Title: Protein content of mouse C2C12 myoblasts (rows 1–258 of 4919)

C2C12 is an immortalized mouse myoblast line that can be induced to fuse into myotubes. It is widely used as a model of skeletal muscle progenitors. These are the unmodified parental cells, grown as myoblasts in high-glucose medium with fetal bovine serum. They served as the control for cells engineered to overexpress Atoh8, a broadly expressed bHLH transcription factor proposed to regulate autophagy.

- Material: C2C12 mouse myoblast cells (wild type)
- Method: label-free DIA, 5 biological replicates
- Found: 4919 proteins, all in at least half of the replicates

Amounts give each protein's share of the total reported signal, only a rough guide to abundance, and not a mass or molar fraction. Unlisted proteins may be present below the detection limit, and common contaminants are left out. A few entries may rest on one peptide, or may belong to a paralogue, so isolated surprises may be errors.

1. H4c1, Histone H4 [P62806] [4.9%]
2. H2ax, Histone H2AX [P27661] [4.4%]
3. Eef1a1, Elongation factor 1-alpha 1 [P10126] [3.4%]
4. Vim, Vimentin [P20152] [3.2%]
5. H3c2, Histone H3.2 [P84228] [2%]
6. Lgals1, Galectin-1 [P16045] [2%]
7. Ppia, Peptidyl-prolyl cis-trans isomerase A [P17742] [1.8%]
8. Pkm, Pyruvate kinase PKM [P52480] [1.5%]
9. Hsp90ab1, Heat shock protein HSP 90-beta [P11499] [1%]
10. S100a6, Protein S100-A6 [P14069] [0.81%]
11. Hspa8, Heat shock cognate 71 kDa protein [P63017] [0.79%]
12. Ndufa2, NADH dehydrogenase [ubiquinone] 1 alpha subcomplex subunit 2 [Q9CQ75] [0.73%]
13. Nme1, Nucleoside diphosphate kinase A [P15532] [0.68%]
14. Myl6, Myosin light polypeptide 6 [Q60605] [0.59%]
15. Ywhaz, 14-3-3 protein zeta/delta [P63101] [0.58%]
16. Eef2, Elongation factor 2 [P58252] [0.57%]
17. Hspb1, Heat shock protein beta-1 [P14602] [0.54%]
18. Prdx1, Peroxiredoxin-1 [P35700] [0.53%]
19. Slc25a5, ADP/ATP translocase 2 [P51881] [0.53%]
20. Tubb4b, Tubulin beta-4B chain [P68372] [0.5%]
21. Ahnak, AHNAK nucleoprotein (desmoyokin) [E9Q616] [0.47%]
22. Anxa1, Annexin A1 [P10107] [0.46%]
23. Pfn1, Profilin-1 [P62962] [0.45%]
24. Hspe1, 10 kDa heat shock protein, mitochondrial [Q64433] [0.45%]
25. Hsp90aa1, Heat shock protein HSP 90-alpha [P07901] [0.42%]
26. Cfl1, Cofilin-1 [P18760] [0.41%]
27. Pgk1, Phosphoglycerate kinase 1 [P09411] [0.4%]
28. Des, Desmin [P31001] [0.39%]
29. Rpsa, Small ribosomal subunit protein uS2 [P14206] [0.39%]
30. Hsp90b1, Endoplasmin [P08113] [0.36%]
31. Myl12a, Myosin, light chain 12A, regulatory, non-sarcomeric [Q6ZWQ9] [0.36%]
32. Ran, GTP-binding nuclear protein Ran [P62827] [0.36%]
33. Tagln2, Transgelin-2 [Q9WVA4] [0.36%]
34. Eno3, Beta-enolase [P21550] [0.35%]
35. Lgals3, Galectin-3 [P16110] [0.35%]
36. Atp5f1b, ATP synthase F(1) complex catalytic subunit beta, mitochondrial [P56480] [0.33%]
37. Lmna, Prelamin-A/C [P48678] [0.32%]
38. Mif, Macrophage migration inhibitory factor [P34884] [0.31%]
39. H1-3, Histone H1.3 [P43277] [0.31%]
40. Myh9, Myosin-9 [Q8VDD5] [0.3%]
41. Hspa5, Endoplasmic reticulum chaperone BiP [P20029] [0.29%]
42. Rps15a, Small ribosomal subunit protein uS8 [P62245] [0.29%]
43. Tubb5, Tubulin beta-5 chain [P99024] [0.28%]
44. Hspd1, 60 kDa heat shock protein, mitochondrial [P63038] [0.28%]
45. Vcp, Transitional endoplasmic reticulum ATPase [Q01853] [0.27%]
46. Rps25, Small ribosomal subunit protein eS25 [P62852] [0.27%]
47. Serpinb6, Serpin B6 [Q60854] [0.27%]
48. Rack1, Small ribosomal subunit protein RACK1 [P68040] [0.26%]
49. Txn, Thioredoxin [P10639] [0.26%]
50. Rps9, Small ribosomal subunit protein uS4 [Q6ZWN5] [0.26%]
51. Hnrnpk, Heterogeneous nuclear ribonucleoprotein K [B2M1R6] [0.26%]
52. Flnc, Filamin-C [Q8VHX6] [0.26%]
53. Anxa5, Annexin A5 [P48036] [0.26%]
54. Rps18, Small ribosomal subunit protein uS13 [P62270] [0.26%]
55. Eftud2, 116 kDa U5 small nuclear ribonucleoprotein component [O08810] [0.25%]
56. Rhoc, Rho-related GTP-binding protein RhoC [Q62159] [0.25%]
57. Tpi1, Triosephosphate isomerase [P17751] [0.24%]
58. Anxa3, Annexin A3 [O35639] [0.23%]
59. Pdia3, Protein disulfide-isomerase A3 [P27773] [0.23%]
60. Mdh2, Malate dehydrogenase, mitochondrial [P08249] [0.22%]
61. Gstp1, Glutathione S-transferase P 1 [P19157] [0.22%]
62. Tubb3, Tubulin beta-3 chain [Q9ERD7] [0.22%]
63. Ncl, Nucleolin [P09405] [0.22%]
64. Rps3, Small ribosomal subunit protein uS3 [P62908] [0.22%]
65. Sltm, SAFB-like transcription modulator [Q8CH25] [0.21%]
66. Msn, Moesin [P26041] [0.21%]
67. Rpl27, Large ribosomal subunit protein eL27 [P61358] [0.21%]
68. Hnrnpa2b1, Heterogeneous nuclear ribonucleoproteins A2/B1 [O88569] [0.21%]
69. Calr, Calreticulin [P14211] [0.21%]
70. Actn4, Alpha-actinin-4 [P57780] [0.21%]
71. Calm1/Calm2/Calm3, Calmodulin-1 [P0DP26] [0.2%]
72. Nes, Nestin [Q6P5H2] [0.2%]
73. Rps3a, Small ribosomal subunit protein eS1 [P97351] [0.2%]
74. H2ac20/Hist2h2aa1, Histone H2A type 2-C [Q64523] [0.19%]
75. Eif4a1, Eukaryotic initiation factor 4A-I [P60843] [0.19%]
76. Rpl27a, Large ribosomal subunit protein uL15 [P14115] [0.19%]
77. Rpl13, Large ribosomal subunit protein eL13 [P47963] [0.19%]
78. Nap1l4, Nucleosome assembly protein 1-like 4 [Q78ZA7] [0.19%]
79. Psap, Prosaposin [E9PZ00] [0.19%]
80. Eef1g, Elongation factor 1-gamma [Q9D8N0] [0.19%]
81. Hspa9, Stress-70 protein, mitochondrial [P38647] [0.18%]
82. Eef1b, Elongation factor 1-beta [O70251] [0.18%]
83. Ywhab, 14-3-3 protein beta/alpha [Q9CQV8] [0.18%]
84. Pgam1, Phosphoglycerate mutase 1 [Q9DBJ1] [0.18%]
85. Rps13, Small ribosomal subunit protein uS15 [P62301] [0.18%]
86. Rps21, Small ribosomal subunit protein eS21 [Q9CQR2] [0.18%]
87. Tmod3, Tropomodulin-3 [Q9JHJ0] [0.18%]
88. Hnrnpu, Heterogeneous nuclear ribonucleoprotein U [Q8VEK3] [0.18%]
89. Rps7, Small ribosomal subunit protein eS7 [P62082] [0.18%]
90. Tpt1, Translationally-controlled tumor protein [P63028] [0.17%]
91. Prdx6, Peroxiredoxin-6 [O08709] [0.17%]
92. Rpl12, Large ribosomal subunit protein uL11 [P35979] [0.17%]
93. Clic1, Chloride intracellular channel protein 1 [Q9Z1Q5] [0.17%]
94. P4hb, Protein disulfide-isomerase [P09103] [0.17%]
95. Aldh3a1, Aldehyde dehydrogenase, dimeric NADP-preferring [P47739] [0.16%]
96. Phgdh, D-3-phosphoglycerate dehydrogenase [Q61753] [0.16%]
97. Rps6, Small ribosomal subunit protein eS6 [P62754] [0.16%]
98. Flna, Filamin-A [Q8BTM8] [0.16%]
99. Slc25a3, Solute carrier family 25 member 3 [Q8VEM8] [0.16%, detected in 4 of 5]
100. Hnrnpa1, Heterogeneous nuclear ribonucleoprotein A1 [P49312] [0.16%]
101. Vat1, Synaptic vesicle membrane protein VAT-1 homolog [Q62465] [0.16%]
102. Rplp0, Large ribosomal subunit protein uL10 [P14869] [0.16%]
103. Rpl36, Large ribosomal subunit protein eL36 [P47964] [0.16%]
104. Pgd, 6-phosphogluconate dehydrogenase, decarboxylating [Q9DCD0] [0.16%]
105. Rpl15, Large ribosomal subunit protein eL15 [Q9CZM2] [0.16%]
106. H1-4, Histone H1.4 [P43274] [0.16%]
107. Cs, Citrate synthase, mitochondrial [Q9CZU6] [0.16%]
108. Rps8, Small ribosomal subunit protein eS8 [P62242] [0.16%]
109. Serpinh1, Serpin H1 [P19324] [0.15%]
110. Rps4x, Small ribosomal subunit protein eS4 [P62702] [0.15%]
111. Rpl22, Large ribosomal subunit protein eL22 [P67984] [0.15%]
112. Arhgdia, Rho GDP-dissociation inhibitor 1 [Q99PT1] [0.15%]
113. Gpi, Glucose-6-phosphate isomerase [P06745] [0.14%]
114. Hdlbp, Vigilin [Q8VDJ3] [0.14%]
115. Pdia6, Protein disulfide-isomerase A6 [Q922R8] [0.14%]
116. Rplp2, Large ribosomal subunit protein P2 [P99027] [0.14%]
117. Rps2, Small ribosomal subunit protein uS5 [P25444] [0.14%]
118. Rps28, Small ribosomal subunit protein eS28 [P62858] [0.14%]
119. Pafah1b1, Platelet-activating factor acetylhydrolase IB subunit beta [P63005] [0.14%]
120. Ddx5, Probable ATP-dependent RNA helicase DDX5 [Q61656] [0.14%]
121. Sod1, Superoxide dismutase [Cu-Zn] [P08228] [0.14%]
122. Hnrnpab, Heterogeneous nuclear ribonucleoprotein A/B [Q99020] [0.14%]
123. Eif3l, Eukaryotic translation initiation factor 3 subunit L [Q8QZY1] [0.13%]
124. Hnrnpa3, Heterogeneous nuclear ribonucleoprotein A3 [Q8BG05] [0.13%]
125. Rps16, Small ribosomal subunit protein uS9 [P14131] [0.13%]
126. Rpl6, Large ribosomal subunit protein eL6 [P47911] [0.13%]
127. Rpl4, Large ribosomal subunit protein uL4 [Q9D8E6] [0.13%]
128. Rpl3, Large ribosomal subunit protein uL3 [P27659] [0.13%]
129. Rps12, Small ribosomal subunit protein eS12 [P63323] [0.13%]
130. Ywhae, 14-3-3 protein epsilon [P62259] [0.13%]
131. Psat1, Phosphoserine aminotransferase [Q99K85] [0.13%]
132. Rpl7, Large ribosomal subunit protein uL30 [P14148] [0.12%]
133. Fscn1, Fascin [Q61553] [0.12%]
134. Rpl11, Large ribosomal subunit protein uL5 [Q9CXW4] [0.12%]
135. Hint1, Adenosine 5'-monophosphoramidase HINT1 [P70349] [0.12%]
136. Cnn3, Calponin-3 [Q9DAW9] [0.12%]
137. Slc25a4, ADP/ATP translocase 1 [P48962] [0.12%]
138. Rbm3, RNA-binding protein 3 [O89086] [0.12%]
139. Rpl30, Large ribosomal subunit protein eL30 [P62889] [0.12%]
140. Pa2g4, Proliferation-associated protein 2G4 [P50580] [0.12%]
141. Rps20, Small ribosomal subunit protein uS10 [P60867] [0.12%]
142. Ptges3, Prostaglandin E synthase 3 [Q9R0Q7] [0.12%]
143. Arf3, ADP-ribosylation factor 3 [P61205] [0.12%]
144. H1-5, Histone H1.5 [P43276] [0.12%]
145. Rps14, Small ribosomal subunit protein uS11 [P62264] [0.12%]
146. Tmsb10, Thymosin beta-10 [Q6ZWY8] [0.12%]
147. Shmt2, Serine hydroxymethyltransferase, mitochondrial [Q9CZN7] [0.11%]
148. Cct2, T-complex protein 1 subunit beta [P80314] [0.11%]
149. Akr1b1, Aldo-keto reductase family 1 member B1 [P45376] [0.11%]
150. Pcna, Proliferating cell nuclear antigen [P17918] [0.11%]
151. Cltc, Clathrin heavy chain 1 [Q68FD5] [0.11%]
152. Sfpq, Splicing factor proline/glutamine rich (polypyrimidine tract binding protein associated) [A0A991ENV6] [0.11%]
153. Gsn, Gelsolin [P13020] [0.11%]
154. Eif4a3, Eukaryotic initiation factor 4A-III [Q91VC3] [0.11%]
155. Ube2n, Ubiquitin-conjugating enzyme E2 N [P61089] [0.11%]
156. Myl4, Myosin light chain 4 [P09541] [0.11%]
157. Rpl8, Large ribosomal subunit protein uL2 [P62918] [0.11%]
158. Pls3, Plastin-3 [Q99K51] [0.11%]
159. Wdr1, WD repeat-containing protein 1 [O88342] [0.1%]
160. Rpl14, Large ribosomal subunit protein eL14 [Q9CR57] [0.1%]
161. Vdac1, Non-selective voltage-gated ion channel VDAC1 [Q60932] [0.1%]
162. Nup133, Nuclear pore complex protein Nup133 [Q8R0G9] [0.1%]
163. Rpl23a, Large ribosomal subunit protein uL23 [P62751] [0.1%]
164. Pabpc1, Polyadenylate-binding protein 1 [P29341] [0.1%]
165. Tcp1, T-complex protein 1 subunit alpha [P11983] [0.1%]
166. Prdx2, Peroxiredoxin-2 [Q61171] [0.1%]
167. Flnb, Filamin-B [Q80X90] [0.1%]
168. Ptma, Prothymosin alpha [P26350] [0.1%]
169. Rps19, Small ribosomal subunit protein eS19 [Q9CZX8] [0.1%]
170. Capns1, Calpain small subunit 1 [O88456] [0.1%]
171. Rpl21, Large ribosomal subunit protein eL21 [O09167] [0.1%]
172. Anxa6, Annexin [F8WIT2] [0.1%]
173. Tubb2a, Tubulin beta-2A chain [Q7TMM9] [0.099%]
174. Gsta1, Glutathione S-transferase A1 [P13745] [0.099%, detected in 3 of 5]
175. Cct7, T-complex protein 1 subunit eta [P80313] [0.099%]
176. Ywhaq, 14-3-3 protein theta [P68254] [0.098%]
177. Gdi2, Rab GDP dissociation inhibitor beta [Q61598] [0.098%]
178. St13, Hsc70-interacting protein [Q99L47] [0.097%]
179. Rpl31, Large ribosomal subunit protein eL31 [P62900] [0.096%]
180. Uba1, Ubiquitin-like modifier-activating enzyme 1 [Q02053] [0.094%]
181. Rpl23, Large ribosomal subunit protein uL14 [P62830] [0.093%]
182. Fau, Ubiquitin-like FUBI-ribosomal protein eS30 fusion protein [P62862] [0.092%]
183. Rnh1, Ribonuclease inhibitor [Q91VI7] [0.092%]
184. Lamp2, Lysosome-associated membrane glycoprotein 2 [P17047] [0.092%]
185. Rpl7a, Large ribosomal subunit protein eL8 [P12970] [0.091%]
186. Rpl5, Large ribosomal subunit protein uL18 [P47962] [0.091%]
187. Kpnb1, Importin subunit beta-1 [P70168] [0.09%]
188. Idh1, Isocitrate dehydrogenase [NADP] cytoplasmic [O88844] [0.09%]
189. Rpl34, Large ribosomal subunit protein eL34 [Q9D1R9] [0.089%]
190. Vcl, Vinculin [Q64727] [0.088%]
191. Got2, Aspartate aminotransferase, mitochondrial [P05202] [0.088%]
192. Rpl17, Large ribosomal subunit protein uL22 [Q9CPR4] [0.088%]
193. Rpl35, Large ribosomal subunit protein uL29 [Q6ZWV7] [0.088%]
194. Dpysl2, Dihydropyrimidinase-related protein 2 [O08553] [0.086%]
195. Actn1, Alpha-actinin-1 [Q7TPR4] [0.085%]
196. Npc2, NPC intracellular cholesterol transporter 2 [Q9Z0J0] [0.085%]
197. Rps26, Small ribosomal subunit protein eS26 [P62855] [0.085%]
198. Ywhag, 14-3-3 protein gamma [P61982] [0.085%]
199. Ugdh, UDP-glucose 6-dehydrogenase [O70475] [0.083%]
200. Arpc4, Actin-related protein 2/3 complex subunit 4 [P59999] [0.083%]
201. Ahcy, Adenosylhomocysteinase [P50247] [0.082%]
202. Hnrnpc, Heterogeneous nuclear ribonucleoproteins C1/C2 [Q9Z204] [0.082%]
203. Ybx1, Y-box-binding protein 1 [P62960] [0.082%]
204. Rps5, Small ribosomal subunit protein uS7 [P97461] [0.081%]
205. Ppib, Peptidyl-prolyl cis-trans isomerase B [P24369] [0.081%]
206. Gsto1, Glutathione S-transferase omega-1 [O09131] [0.08%]
207. Gstm1, Glutathione S-transferase Mu 1 [P10649] [0.08%]
208. Gsta4, Glutathione S-transferase A4 [P24472] [0.079%]
209. Stip1, Stress-induced-phosphoprotein 1 [Q60864] [0.079%]
210. Srsf2, Serine/arginine-rich splicing factor 2 [Q62093] [0.078%]
211. Cct6a, T-complex protein 1 subunit zeta [P80317] [0.078%]
212. Rpl35a, Large ribosomal subunit protein eL33 [O55142] [0.078%]
213. Ddx39a, ATP-dependent RNA helicase DDX39A [Q8VDW0] [0.076%]
214. Tpm4, Tropomyosin alpha-4 chain [Q6IRU2] [0.075%]
215. Hnrnph1, Heterogeneous nuclear ribonucleoprotein H [O35737] [0.074%]
216. Cap1, Adenylyl cyclase-associated protein 1 [P40124] [0.074%]
217. Atic, Bifunctional purine biosynthesis protein ATIC [Q9CWJ9] [0.074%]
218. Eif2s1, Eukaryotic translation initiation factor 2 subunit 1 [Q6ZWX6] [0.073%]
219. Fus, RNA-binding protein FUS [P56959] [0.073%]
220. Hnrnpm, Heterogeneous nuclear ribonucleoprotein M [Q9D0E1] [0.073%]
221. Rpl24, Large ribosomal subunit protein eL24 [Q8BP67] [0.073%]
222. Naca, Nascent polypeptide-associated complex subunit alpha, muscle-specific form [P70670] [0.072%]
223. Psma1, Proteasome subunit alpha type-1 [Q9R1P4] [0.071%]
224. Cfl2, Cofilin-2 [P45591] [0.071%]
225. Pebp1, Phosphatidylethanolamine-binding protein 1 [P70296] [0.071%]
226. Dync1h1, Cytoplasmic dynein 1 heavy chain 1 [Q9JHU4] [0.071%]
227. Eif4b, Eukaryotic translation initiation factor 4B [Q8BGD9] [0.07%]
228. Serpinb9b, R86 [Q9DAV6] [0.07%]
229. Capzb, F-actin-capping protein subunit beta [A2AMW0] [0.07%]
230. Ipo4, Importin-4 [Q8VI75] [0.069%]
231. Polr2a, DNA-directed RNA polymerase II subunit RPB1 [P08775] [0.068%]
232. Fasn, Fatty acid synthase [P19096] [0.067%]
233. Nup153, Nuclear pore complex protein Nup153 [E9Q3G8] [0.066%]
234. Srsf1, Serine/arginine-rich splicing factor 1 [Q6PDM2] [0.066%]
235. Sil1, Nucleotide exchange factor SIL1 [Q9EPK6] [0.066%]
236. Fdps, Farnesyl pyrophosphate synthase [Q920E5] [0.065%]
237. Ddx3x, ATP-dependent RNA helicase DDX3X [Q62167] [0.065%]
238. Rpn2, Dolichyl-diphosphooligosaccharide--protein glycosyltransferase subunit 2 [Q9DBG6] [0.065%]
239. Pcbp1, Poly(rC)-binding protein 1 [P60335] [0.065%]
240. Snd1, Staphylococcal nuclease domain-containing protein 1 [Q78PY7] [0.065%]
241. Hnrnpd, Heterogeneous nuclear ribonucleoprotein D0 [Q60668] [0.064%]
242. Ppp2r1a, Serine/threonine-protein phosphatase 2A 65 kDa regulatory subunit A alpha isoform [Q76MZ3] [0.063%]
243. Cyb5r3, NADH-cytochrome b5 reductase 3 [Q9DCN2] [0.063%]
244. Rad23b, UV excision repair protein RAD23 homolog B [P54728] [0.063%]
245. Prep, Prolyl endopeptidase [Q9QUR6] [0.062%]
246. S100a10, Protein S100-A10 [P08207] [0.062%]
247. Rpl32, Large ribosomal subunit protein eL32 [P62911] [0.062%]
248. Rps23, Small ribosomal subunit protein uS12 [P62267] [0.062%]
249. Hadha, Trifunctional enzyme subunit alpha, mitochondrial [Q8BMS1] [0.061%]
250. Srsf6, Serine/arginine-rich splicing factor 6 [Q3TWW8] [0.061%]
251. Gstm2, Glutathione S-transferase Mu 2 [P15626] [0.061%]
252. Actr2, Actin-related protein 2 [P61161] [0.061%]
253. Fkbp1a, Peptidyl-prolyl cis-trans isomerase FKBP1A [P26883] [0.06%]
254. Ube2i, SUMO-conjugating enzyme UBC9 [P63280] [0.06%]
255. Aco2, Aconitate hydratase, mitochondrial [Q99KI0] [0.059%]
256. Psmc4, 26S proteasome regulatory subunit 6B [P54775] [0.058%]
257. Actr3, Actin-related protein 3 [Q99JY9] [0.058%]
258. Tln1, Talin-1 [P26039] [0.058%]

Histones, elongation factor 1-alpha, vimentin, galectin-1 and cyclophilin A lead the list, alongside glycolytic enzymes and heat shock chaperones typical of proliferating cultured cells. Desmin and beta-enolase ranking high reflect the muscle lineage of these myoblasts.